RIKEN cDNA 5031439G07 gene (5031439G07Rik) in Mus musculus [B1APX2]

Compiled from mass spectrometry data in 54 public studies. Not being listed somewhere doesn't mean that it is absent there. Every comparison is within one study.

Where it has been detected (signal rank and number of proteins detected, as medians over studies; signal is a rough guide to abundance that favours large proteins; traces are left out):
  midbrain: #1600 of 5100 (1 study)
  striatum: #2400 of 6500 (2 studies, 1700 to 3100)
  thalamus: #3100 of 8800 (1 study)
  Hoxb8-derived macrophages: #2400 of 5100 (2 studies, 1800 to 3000)
  B16 cells: #2500 of 5600 (1 study)
  bone marrow-derived macrophages: #2700 of 6200 (3 studies, 790 to 4000)
  cortical neurons: #2700 of 6000 (3 studies, 2700 to 2800)
  bone marrow inflammatory monocytes: #3000 of 6700 (1 study)
  nucleus pulposus: #2400 of 4300 (1 study)
  forebrain: #3400 of 7600 (1 study)
  astrocytes: #3300 of 6200 (1 study)
  brain: #3600 of 6700 (7 studies, 1100 to 4800)
  IMG microglial cells: #4000 of 7700 (2 studies, 3400 to 4600)
  cerebral cortex: #4000 of 7800 (2 studies, 3300 to 4700)
  dentate gyrus: #3300 of 4700 (1 study)
  hippocampus: #4000 of 6700 (6 studies, 2900 to 4500)
  microglia: #3900 of 6300 (1 study)
  gonadal white adipocytes: #4300 of 7600 (1 study)
  MH22a cells: #4000 of 6300 (1 study)
  peritoneal macrophages: #4400 of 6800 (1 study)
  MIN6 cells: #5000 of 8300 (1 study)
  liver: #4800 of 7400 (2 studies)
  fibroblasts: #5000 of 7900 (1 study)
  somites: #5300 of 7800 (1 study)
  hepatoma cells: #5800 of 8600 (1 study)
  lung: #6400 of 9700 (1 study)

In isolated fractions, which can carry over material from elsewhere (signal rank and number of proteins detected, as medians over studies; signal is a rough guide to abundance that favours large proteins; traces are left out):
  bone marrow-derived dendritic cells, phagosomes: #200 of 2300 (1 study)

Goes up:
  medium conditioned for 24 h by gonadal white adipose tissue adipocytes from high-fat-diet-fed mice; medium from Atg7 knockout adipocytes vs medium from wild type adipocytes, both on high-fat diet: 1.6-fold (n=4)
  neocortex lysate of CD-1 mice; E15.5 vs E14: 1.7-fold (n=3)
  oocytes isolated from mouse ovaries; postnatal day 15 vs day 10: 4.2-fold (n=6)

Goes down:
  splenic CD23+ B cells from mice, purified and stimulated in vitro; TLR9 ligand added vs none, in wild-type B cells stimulated with anti-IgM and anti-CD40: 1.5-fold (n=4)
  splenic CD23+ B cells from mice, purified and stimulated in vitro; TLR9 ligand added vs none, in Rock1 knockout B cells stimulated with anti-IgM and anti-CD40: 1.5-fold (n=4)
  C2C12 mouse myoblast cells; Zbed6 knockout vs wild type: 2.1-fold
  quiescent primary lung fibroblasts from mice, grown to confluence in culture; 32 °C vs 37 °C, both in 350 mOsm/l medium: 1.4-fold (n=2)
  cultured primary mouse mast cells; IL-4 vs untreated: 2.1-fold (n=4)
  cultured primary mouse mast cells; IgE and IL-4 vs untreated: 2.3-fold (n=4)
  cultured primary mouse mast cells; IL-4 and IL-33 vs untreated: 2.2-fold (n=4)
  cultured primary mouse mast cells; IgE, IL-4 and IL-33 vs untreated: 2.4-fold (n=4)
  allograft tumors of mouse melanoma cells grown in C57BL/6 mice; Ndufs4 knockout vs non-targeting control: 1.8-fold (n=4)
  mouse MH22a hepatoma cells; tirapazamine-resistant subline (kept in 5 µM tirapazamine) vs parental line: 1.3-fold (n=3)

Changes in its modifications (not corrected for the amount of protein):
  S289 phosphorylation (Q3UE31): mouse embryonic stem cells (E14TG2a) differentiated towards epiblast-like cells; 72 h of epiblast-like cell induction vs untreated: quantified only in 72 h (n=4)
  S30 phosphorylation (B1APX2): quiescent primary lung fibroblasts from mice, grown to confluence in culture; 32 °C vs 37 °C, both in 350 mOsm/l medium: 1.8-fold lower (n=2)
  S311 phosphorylation (B1APX2): mouse Ba/F3 cells expressing FLT3-ITD with the insertion in the juxtamembrane domain; quizartinib (24 h) vs untreated: 2.1-fold lower (n=4)
  S311 phosphorylation (B1APX2): quiescent primary lung fibroblasts from mice, grown to confluence in culture; 32 °C vs 37 °C, both in 350 mOsm/l medium: 1.6-fold lower (n=2)
  S322 phosphorylation (B1APX2): quiescent primary lung fibroblasts from mice, grown to confluence in culture; 32 °C vs 37 °C, both in 350 mOsm/l medium: 1.7-fold lower (n=2)
  S332 phosphorylation (B1APX2): 3T3-L1 adipocytes differentiated in culture from fibroblasts; BCNU and auranofin (2 h) vs untreated, both stimulated with insulin: 1.7-fold higher (n=4)
  T293 phosphorylation (Q3UE31): mouse embryonic stem cells (E14TG2a) differentiated towards epiblast-like cells; 72 h of epiblast-like cell induction vs untreated: quantified only in 72 h (n=4)
  T336 phosphorylation (B1APX2): 3T3-L1 adipocytes differentiated in culture from fibroblasts; BCNU and auranofin (2 h) vs untreated, both stimulated with insulin: 1.8-fold higher (n=4)